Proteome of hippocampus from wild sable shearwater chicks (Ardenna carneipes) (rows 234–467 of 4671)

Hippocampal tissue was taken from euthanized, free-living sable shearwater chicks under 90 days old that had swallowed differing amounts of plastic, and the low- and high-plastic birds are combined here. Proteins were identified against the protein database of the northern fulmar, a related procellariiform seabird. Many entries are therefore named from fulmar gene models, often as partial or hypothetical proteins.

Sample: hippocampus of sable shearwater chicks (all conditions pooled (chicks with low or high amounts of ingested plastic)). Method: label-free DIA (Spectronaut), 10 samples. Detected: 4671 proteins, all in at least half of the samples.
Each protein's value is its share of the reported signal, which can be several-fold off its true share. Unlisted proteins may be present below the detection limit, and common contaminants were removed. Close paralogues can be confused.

234. KFV95636.1 – hypothetical protein N327_05354 — 0.076%
235. KFV94060.1 – AP-2 complex subunit alpha-2, partial — 0.076%
236. KFV99009.1 – hypothetical protein N327_08527, partial — 0.075%
237. XP_009574777.1 – ankyrin-2-like, partial — 0.075%
238. KFW10550.1 – Profilin-2, partial — 0.075%
239. XP_009576442.1 – tubulin polymerization-promoting protein-like, partial — 0.074%
240. KFW06499.1 – Vesicle-associated membrane protein-associated protein A, partial — 0.073%
241. XP_009573115.1 – dynamin-2, partial — 0.073%
242. XP_009575375.1 – dihydropyrimidinase-related protein 3-B-like, partial — 0.073%
243. KFW01483.1 – 60S ribosomal protein L23a, partial — 0.073%
244. XP_009583266.1 – transketolase-like, partial — 0.072%
245. XP_009586522.1 – nesprin-1-like, partial — 0.072%
246. XP_009577952.1 – T-complex protein 1 subunit gamma, partial — 0.072%
247. XP_009581625.1 – succinate dehydrogenase — 0.072%
248. KFV96828.1 – 40S ribosomal protein S16, partial — 0.072%
249. KFV89938.1 – hypothetical protein N327_06370, partial — 0.071%
250. XP_009582408.1 – syntaxin-1A-like, partial — 0.071%
251. KFV93235.1 – V-type proton ATPase subunit C 1, partial — 0.071%
252. KFW09314.1 – Eukaryotic initiation factor 4A-II, partial — 0.071%
253. KFW00144.1 – Ubiquitin carboxyl-terminal hydrolase isozyme L1, partial — 0.07%
254. XP_009580795.1 – LOW QUALITY PROTEIN: cytoplasmic dynein 1 heavy chain 1 — 0.07%
255. KFV94868.1 – Calmodulin, partial — 0.07%
256. KFW01000.1 – Ephexin-1, partial — 0.069%
257. XP_009581977.1 – V-type proton ATPase catalytic subunit A-like, partial — 0.069%
258. XP_009578553.1 – serine/arginine-rich splicing factor 3 — 0.069%
259. XP_009578065.1 – cold-inducible RNA-binding protein isoform X3 — 0.068%
260. XP_009584573.1 – guanine nucleotide-binding protein G(q) subunit alpha-like, partial — 0.068%
261. XP_009584461.1 – LOW QUALITY PROTEIN: plasma membrane calcium-transporting ATPase 2-like, partial — 0.068%
262. XP_009584731.1 – prohibitin-2, partial — 0.067%
263. XP_009574179.1 – reticulon-1 — 0.067%
264. KFV97149.1 – Opioid-binding protein/cell adhesion molecule, partial — 0.067%
265. KFV95405.1 – Cofilin-2, partial — 0.067%
266. XP_009581086.1 – syntaxin-1A, partial — 0.066%
267. XP_009582722.1 – eukaryotic translation initiation factor 2 subunit 3, partial — 0.066%
268. XP_009580593.1 – ATP synthase F(0) complex subunit B1, mitochondrial, partial — 0.066%
269. XP_009575240.1 – rabphilin-3A, partial — 0.065%
270. XP_009585782.1 – NADH dehydrogenase — 0.065%
271. XP_009573735.1 – synaptic vesicle membrane protein VAT-1 homolog — 0.065%
272. KFV89491.1 – 60S ribosomal protein L7, partial — 0.065%
273. KFV90761.1 – Ras-related protein Rab-11B, partial — 0.065%
274. KFV95815.1 – Mitochondrial glutamate carrier 1, partial — 0.065%
275. KFW01629.1 – 40S ribosomal protein S7, partial — 0.064%
276. KFV89412.1 – Puromycin-sensitive aminopeptidase, partial — 0.064%
277. KFW12383.1 – Secretory carrier-associated membrane protein 5A, partial — 0.064%
278. XP_009584778.1 – 40S ribosomal protein S13, partial — 0.064%
279. KFW00389.1 – Gamma-adducin — 0.064%
280. KFV92270.1 – 60S ribosomal protein L26, partial — 0.064%
281. XP_009586418.1 – actin-related protein 2/3 complex subunit 1A, partial — 0.063%
282. XP_009570776.1 – NADH dehydrogenase — 0.063%
283. KFV94797.1 – 60S ribosomal protein L27, partial — 0.063%
284. KFW08457.1 – Actin-related protein 2/3 complex subunit 1A, partial — 0.063%
285. KFV93054.1 – Neuroplastin, partial — 0.063%
286. XP_009584690.1 – LOW QUALITY PROTEIN: 26S protease regulatory subunit 4, partial — 0.063%
287. KFV92542.1 – Glutathione S-transferase omega-1, partial — 0.062%
288. XP_009585836.1 – ankyrin-2-like, partial — 0.062%
289. KFV97138.1 – Gephyrin, partial — 0.062%
290. XP_009574177.1 – neuronal-specific septin-3 isoform X2 — 0.062%
291. XP_009572928.1 – calcium/calmodulin-dependent protein kinase type II subunit delta, partial — 0.062%
292. XP_009574766.1 – trifunctional enzyme subunit alpha, mitochondrial, partial — 0.061%
293. XP_009583520.1 – synapsin-3-like, partial — 0.061%
294. XP_009573991.1 – T-complex protein 1 subunit zeta, partial — 0.061%
295. XP_009571612.1 – 40S ribosomal protein S8, partial — 0.061%
296. KFV88992.1 – hypothetical protein N327_10844, partial — 0.061%
297. XP_009573599.1 – reticulon-4 isoform X3 — 0.06%
298. XP_009582484.1 – heterogeneous nuclear ribonucleoprotein K — 0.06%
299. KFV99954.1 – 40S ribosomal protein S6, partial — 0.06%
300. KFW11337.1 – Ketimine reductase mu-crystallin, partial — 0.06%
301. KFW07575.1 – Actin-related protein 2/3 complex subunit 2, partial — 0.059%
302. KFW12441.1 – Eukaryotic translation initiation factor 4H, partial — 0.059%
303. KFW12361.1 – Alpha-centractin, partial — 0.059%
304. KFW07509.1 – Adenylyl cyclase-associated protein 2, partial — 0.059%
305. KFW12111.1 – Phosphoserine aminotransferase, partial — 0.058%
306. XP_009580745.1 – ras-related protein Rab-2A, partial — 0.058%
307. XP_009583111.1 – LOW QUALITY PROTEIN: prenylcysteine oxidase-like, partial — 0.058%
308. KFV89094.1 – Protein kinase C and casein kinase substrate in neurons protein 1, partial — 0.058%
309. KFV94703.1 – hypothetical protein N327_11233, partial — 0.057%
310. KFW08270.1 – Glutamate--cysteine ligase catalytic subunit, partial — 0.057%
311. KFV90180.1 – NADH dehydrogenase — 0.057%
312. KFV89508.1 – 78 kDa glucose-regulated protein, partial — 0.057%
313. XP_009582497.1 – LOW QUALITY PROTEIN: NADH dehydrogenase — 0.057%
314. KFV89198.1 – hypothetical protein N327_11009, partial — 0.056%
315. KFW06210.1 – UMP-CMP kinase, partial — 0.056%
316. KFV94518.1 – 60S ribosomal protein L7a, partial — 0.055%
317. KFV99680.1 – Annexin A6, partial — 0.055%
318. XP_009575082.1 – glycogen phosphorylase, liver form-like, partial — 0.055%
319. KFW08282.1 – Voltage-dependent calcium channel subunit alpha-2/delta-1, partial — 0.055%
320. KFV99645.1 – Guanine nucleotide-binding protein G(z) subunit alpha, partial — 0.055%
321. KFW05518.1 – hypothetical protein N327_06999, partial — 0.054%
322. KFW05874.1 – 60S ribosomal protein L27a, partial — 0.054%
323. KFV91639.1 – putative ATP-dependent RNA helicase DDX5, partial — 0.053%
324. KFW11714.1 – T-complex protein 1 subunit epsilon, partial — 0.053%
325. KFW07632.1 – 14-3-3 protein theta, partial — 0.052%
326. XP_009580097.1 – ADP-ribosylation factor 4, partial — 0.052%
327. KFV89158.1 – Proteasome subunit alpha type-7, partial — 0.052%
328. KFW04077.1 – hypothetical protein N327_08555, partial — 0.052%
329. XP_009583637.1 – apolipoprotein O, partial — 0.052%
330. KFW02712.1 – Reticulon-4, partial — 0.052%
331. XP_009579789.1 – peroxiredoxin-6 — 0.052%
332. XP_009582416.1 – T-complex protein 1 subunit eta — 0.051%
333. KFV92235.1 – 60S ribosomal protein L4, partial — 0.051%
334. KFV92159.1 – Mitochondrial import receptor subunit TOM70, partial — 0.051%
335. XP_009583469.1 – T-complex protein 1 subunit alpha, partial — 0.051%
336. KFV97120.1 – Serine/threonine-protein phosphatase 2A catalytic subunit alpha isoform, partial — 0.05%
337. KFV99188.1 – 40S ribosomal protein S3a, partial — 0.05%
338. XP_009577092.1 – septin-2-like — 0.05%
339. XP_009582612.1 – LOW QUALITY PROTEIN: actin-related protein 2/3 complex subunit 4-like, partial — 0.049%
340. XP_009574189.1 – cytoplasmic FMR1-interacting protein 2 isoform X2 — 0.048%
341. KFV90611.1 – Kinesin-like KIF2A, partial — 0.048%
342. KFW09647.1 – Phosphatidylinositol 5-phosphate 4-kinase type-2 beta, partial — 0.048%
343. KFW00117.1 – TBC1 domain family member 10A, partial — 0.048%
344. KFW09524.1 – Synaptoporin, partial — 0.048%
345. XP_009570866.1 – cAMP-dependent protein kinase type I-alpha regulatory subunit — 0.048%
346. XP_009572345.1 – opioid-binding protein/cell adhesion molecule, partial — 0.048%
347. KFV96284.1 – 60S ribosomal protein L14, partial — 0.048%
348. KFW05022.1 – hypothetical protein N327_02031, partial — 0.047%
349. KFW06349.1 – Adenosylhomocysteinase A, partial — 0.047%
350. XP_009577292.1 – F-actin-capping protein subunit beta, partial — 0.047%
351. XP_009574916.1 – T-complex protein 1 subunit theta isoform X1 — 0.047%
352. KFW06761.1 – Tubulin beta-6 chain, partial — 0.047%
353. XP_009581177.1 – 60S ribosomal protein L11 — 0.047%
354. XP_009584142.1 – 40S ribosomal protein S10 — 0.047%
355. XP_009584797.1 – microtubule-associated protein RP/EB family member 2 — 0.047%
356. XP_009579492.1 – beta-adrenergic receptor kinase 2, partial — 0.047%
357. XP_009576664.1 – AP-1 complex subunit beta-1 — 0.047%
358. XP_009571347.1 – regulator of G-protein signaling 7, partial — 0.047%
359. KFV93952.1 – RNA 3'-terminal phosphate cyclase, partial — 0.046%
360. XP_009582977.1 – NADH dehydrogenase — 0.046%
361. XP_009582265.1 – methylglutaconyl-CoA hydratase, mitochondrial-like, partial — 0.046%
362. KFW05253.1 – Mitogen-activated protein kinase 1, partial — 0.046%
363. KFW10599.1 – MAGUK p55 subfamily member 6 — 0.046%
364. KFV93153.1 – hypothetical protein N327_11640, partial — 0.046%
365. KFW12287.1 – Activated RNA polymerase II transcriptional coactivator p15 — 0.046%
366. XP_009574746.1 – neuronal cell adhesion molecule-like, partial — 0.045%
367. KFW11364.1 – 60S ribosomal protein L35, partial — 0.045%
368. KFW09589.1 – 60S ribosomal protein L6 — 0.045%
369. XP_009571018.1 – sideroflexin-5 — 0.045%
370. KFW10495.1 – hypothetical protein N327_06081 — 0.045%
371. KFV95957.1 – Aquaporin-4, partial — 0.045%
372. KFW10052.1 – Calcium-binding mitochondrial carrier protein SCaMC-1, partial — 0.045%
373. XP_009582282.1 – catenin alpha-2, partial — 0.045%
374. KFW07788.1 – hypothetical protein N327_00868, partial — 0.045%
375. XP_009580884.1 – 40S ribosomal protein S2, partial — 0.045%
376. KFV99154.1 – Tripartite motif-containing protein 2, partial — 0.045%
377. KFV90541.1 – cAMP-dependent protein kinase catalytic subunit beta, partial — 0.045%
378. KFV98848.1 – Guanine nucleotide-binding protein G(k) subunit alpha, partial — 0.045%
379. XP_009583235.1 – LOW QUALITY PROTEIN: 2-oxoglutarate dehydrogenase, mitochondrial, partial — 0.045%
380. KFW10861.1 – Prostaglandin E synthase 2, partial — 0.044%
381. XP_009581478.1 – LOW QUALITY PROTEIN: kinectin — 0.044%
382. KFV95867.1 – 60S ribosomal protein L17, partial — 0.044%
383. KFW06307.1 – Leucine-rich repeat-containing protein 47, partial — 0.044%
384. KFV91124.1 – hypothetical protein N327_13084, partial — 0.044%
385. KFW01172.1 – Protein kinase C and casein kinase substrate in neurons protein 2, partial — 0.044%
386. XP_009583342.1 – rho GTPase-activating protein 1 — 0.044%
387. XP_009582550.1 – RNA-binding motif protein, X chromosome isoform X1 — 0.044%
388. XP_009584196.1 – neuronal cell adhesion molecule, partial — 0.044%
389. KFV90087.1 – Microtubule-associated protein RP/EB family member 1 — 0.044%
390. KFV93813.1 – hypothetical protein N327_11047, partial — 0.044%
391. XP_009578804.1 – 60S ribosomal protein L8, partial — 0.044%
392. XP_009579532.1 – dynamin-3-like, partial — 0.043%
393. KFW04107.1 – hypothetical protein N327_10538, partial — 0.043%
394. XP_009574281.1 – ATP-dependent RNA helicase DDX3X, partial — 0.043%
395. XP_009573001.1 – dihydrolipoyllysine-residue acetyltransferase component of pyruvate dehydrogenase complex, mitochondrial, partial — 0.043%
396. XP_009577011.1 – alpha-aminoadipic semialdehyde dehydrogenase, partial — 0.043%
397. XP_009581473.1 – septin-2, partial — 0.043%
398. KFW06544.1 – Lissencephaly-1, partial — 0.043%
399. XP_009572019.1 – synaptojanin-1 isoform X1 — 0.043%
400. KFW12302.1 – Small nuclear ribonucleoprotein Sm D3 — 0.043%
401. KFV98940.1 – E3 ubiquitin-protein ligase TRIM32, partial — 0.042%
402. KFW06414.1 – 4-trimethylaminobutyraldehyde dehydrogenase, partial — 0.042%
403. KFV96297.1 – Neuronal cell adhesion molecule, partial — 0.042%
404. XP_009572815.1 – apoptosis-inducing factor 1, mitochondrial-like, partial — 0.042%
405. KFV96845.1 – 60S ribosomal protein L30, partial — 0.042%
406. XP_009585683.1 – ovotransferrin-like — 0.042%
407. KFW09650.1 – Tenascin-R, partial — 0.042%
408. KFV92374.1 – ADP-ribosylation factor-like 8B-A, partial — 0.041%
409. KFV93195.1 – Cytosolic 5'-nucleotidase 1A, partial — 0.041%
410. KFW02458.1 – 60S ribosomal protein L36, partial — 0.041%
411. KFV94514.1 – Polyadenylate-binding protein 1, partial — 0.041%
412. XP_009580754.1 – septin-7, partial — 0.041%
413. KFW04846.1 – hypothetical protein N327_09809 — 0.041%
414. XP_009573442.1 – protein lin-7 homolog A-like — 0.041%
415. KFV89502.1 – 14-3-3 protein eta, partial — 0.041%
416. XP_009573553.1 – microtubule-actin cross-linking factor 1-like, partial — 0.04%
417. KFW02187.1 – 40S ribosomal protein S15a, partial — 0.04%
418. KFV96288.1 – hypothetical protein N327_00077, partial — 0.04%
419. KFW11406.1 – Cytoplasmic dynein 1 light intermediate chain 2, partial — 0.04%
420. KFW03775.1 – Protein kinase C alpha type, partial — 0.04%
421. KFV93180.1 – Carbonyl reductase — 0.04%
422. XP_009581630.1 – NAD-dependent malic enzyme, mitochondrial — 0.04%
423. XP_009579519.1 – glycine--tRNA ligase {ECO:0000250 — 0.04%
424. KFV92110.1 – Ubiquitin carboxyl-terminal hydrolase 14, partial — 0.04%
425. XP_009571977.1 – peptidyl-prolyl cis-trans isomerase FKBP4 — 0.04%
426. KFV92403.1 – 60S ribosomal protein L21, partial — 0.04%
427. XP_009578251.1 – LOW QUALITY PROTEIN: glutamate receptor ionotropic, NMDA 2B-like, partial — 0.04%
428. KFV98664.1 – Fatty acid-binding protein, brain, partial — 0.04%
429. KFV89514.1 – hypothetical protein N327_11816, partial — 0.04%
430. KFW08165.1 – Actin-related protein 2, partial — 0.039%
431. XP_009580515.1 – phosphatidylinositol 4-phosphate 5-kinase type-1 gamma, partial — 0.039%
432. XP_009575478.1 – myosin-10-like, partial — 0.039%
433. XP_009583544.1 – endoplasmic reticulum resident protein 29, partial — 0.039%
434. KFV90641.1 – Up-regulated during skeletal muscle growth protein 5 — 0.039%
435. KFV94931.1 – Nuclease-sensitive element-binding protein 1, partial — 0.039%
436. XP_009570403.1 – glycerol-3-phosphate dehydrogenase, mitochondrial-like, partial — 0.039%
437. KFW04308.1 – Alanine--tRNA ligase, cytoplasmic, partial — 0.039%
438. XP_009579053.1 – isocitrate dehydrogenase — 0.039%
439. KFV93047.1 – Nucleolin, partial — 0.039%
440. KFV91749.1 – hypothetical protein N327_13474, partial — 0.038%
441. KFV90813.1 – Sorting nexin-12, partial — 0.038%
442. KFW01781.1 – 60S ribosomal protein L31, partial — 0.038%
443. KFW02596.1 – F-actin-capping protein subunit alpha-1, partial — 0.038%
444. XP_009576904.1 – CB1 cannabinoid receptor-interacting protein 1 — 0.038%
445. XP_009585653.1 – catenin beta-1 — 0.038%
446. KFV96084.1 — 0.038%
447. XP_009579928.1 – adenylyl cyclase-associated protein 2-like, partial — 0.038%
448. XP_009579686.1 – limbic system-associated membrane protein-like, partial — 0.038%
449. KFV96251.1 – 60S ribosomal protein L18a, partial — 0.038%
450. XP_009574764.1 – aspartate aminotransferase, mitochondrial-like — 0.038%
451. KFW10011.1 – Glycogen debranching enzyme, partial — 0.038%
452. XP_009581436.1 – 40S ribosomal protein S4 — 0.038%
453. KFW00453.1 – Tyrosine-protein kinase ABL1, partial — 0.038%
454. KFV97133.1 – Mitogen-activated protein kinase kinase kinase kinase 4, partial — 0.038%
455. KFW10175.1 – Putative tyrosine-protein phosphatase auxilin, partial — 0.037%
456. XP_009577375.1 – glycerol-3-phosphate dehydrogenase, mitochondrial-like, partial — 0.037%
457. KFW01177.1 – 60S ribosomal protein L24, partial — 0.037%
458. KFW00261.1 – Rho GDP-dissociation inhibitor 1 — 0.037%
459. KFV93216.1 – Mitochondrial import inner membrane translocase subunit TIM44, partial — 0.037%
460. KFV94546.1 – High mobility group protein B3 — 0.037%
461. KFV92258.1 – Cytochrome b-c1 complex subunit 7, partial — 0.037%
462. KFV93398.1 – GTPase NRas, partial — 0.037%
463. KFW02925.1 – Phytanoyl-CoA hydroxylase-interacting protein-like, partial — 0.037%
464. XP_009575517.1 – pyruvate dehydrogenase E1 component subunit beta, mitochondrial, partial — 0.037%
465. XP_009581584.1 – LOW QUALITY PROTEIN: neurofascin-like, partial — 0.037%
466. XP_009575970.1 – LOW QUALITY PROTEIN: serine/arginine-rich splicing factor 1-like — 0.037%
467. KFW03625.1 – Ras-related protein Ral-A — 0.036%